# SGSM2, Small G protein signaling modulator 2 in Homo sapiens

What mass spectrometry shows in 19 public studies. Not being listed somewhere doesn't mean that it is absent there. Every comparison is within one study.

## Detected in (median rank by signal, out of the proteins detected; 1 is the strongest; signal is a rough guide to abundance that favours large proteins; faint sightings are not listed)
bronchoalveolar lavage fluid (Homo sapiens with Severe acute respiratory syndrome coronavirus 2)	rank 190 of 720 (1 study)
bronchoalveolar lavage fluid	rank 530 of 910 (1 study)
perirhinal cortex	rank 2100 of 4900 (1 study)
CA1 region of hippocampus	rank 2800 of 5300 (1 study)
IMR-90 cells	rank 3700 of 8800 (1 study)
KYSE-270 cells	rank 3700 of 8300 (1 study)
pheochromocytoma cells	rank 2500 of 3600 (1 study)
hippocampus	rank 3400 of 5300 (1 study)
pancreatic islets	rank 4100 of 6900 (1 study)
SK-MEL-2 cells	rank 4000 of 6600 (1 study)
NCI-H2030 cells	rank 3900 of 6200 (1 study)
T-REx-293 cells	rank 5000 of 8900 (1 study)
SU.86.86 cells	rank 5200 of 7900 (1 study)
prefrontal cortex	rank 5600 of 8500 (1 study)
prostate cancer cells	rank 6000 of 9600 (1 study)
MDA-MB-231 cells	rank 6100 of 9400 (1 study)

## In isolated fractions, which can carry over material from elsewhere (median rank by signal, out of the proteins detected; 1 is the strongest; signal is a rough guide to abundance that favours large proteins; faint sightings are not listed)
MDA-MB-231 cells, mitochondria	rank 470 of 2100 (1 study)

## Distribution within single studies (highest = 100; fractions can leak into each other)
HCC1419 cells 100, MCF7 cells 63, HCC1143 cells 58, T47D cells 53, down to HCC38 cells 44

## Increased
human HMC3 microglial cells | Torin2 (24 h) vs DMSO | 1.7-fold (n=3)
human iPSC-derived cells carrying doxycycline-inducible NGN2, cultured feeder-free | day 7 of neuronal induction vs undifferentiated iPSCs | quantified only in Day 7 neurons (n=3)
human iPSC-derived cells carrying doxycycline-inducible NGN2, cultured feeder-free | day 14 of neuronal induction vs undifferentiated iPSCs | quantified only in Day 14 neurons (n=3)
human KOLF2.1J iPSCs differentiated into neurons in culture | day 10 of neuronal differentiation vs undifferentiated iPSCs | 170-fold (n=5)
human KOLF2.1J iPSCs differentiated into neurons in culture | day 14 of neuronal differentiation vs undifferentiated iPSCs | 120-fold (n=5)
human KOLF2.1J iPSCs differentiated into neurons in culture | day 21 of neuronal differentiation vs undifferentiated iPSCs | 190-fold (n=5)
human KOLF2.1J iPSCs differentiated into neurons in culture | day 28 of neuronal differentiation vs undifferentiated iPSCs | 310-fold (n=5)
post-mortem middle temporal lobe grey matter from human donors | early-onset Alzheimer's disease vs age-matched cognitively unimpaired younger controls | 1.5-fold (n=11)

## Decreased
brain microvessels isolated from post-mortem human cortex | development group (neonates and infants) vs children and adults | 9.9-fold (n=10)
human K562 leukemia cells | CDS2 knockout vs control sgRNA | 1.7-fold (n=4)

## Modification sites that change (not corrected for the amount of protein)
S637 phosphorylation (O43147): human BT-474 cells | 10% serum (10 min) vs untreated | 11-fold lower (n=4)
S637 phosphorylation (O43147): human cardiac myocytes (HCM) in culture | 10% serum (10 min) vs untreated | 7-fold lower (n=4)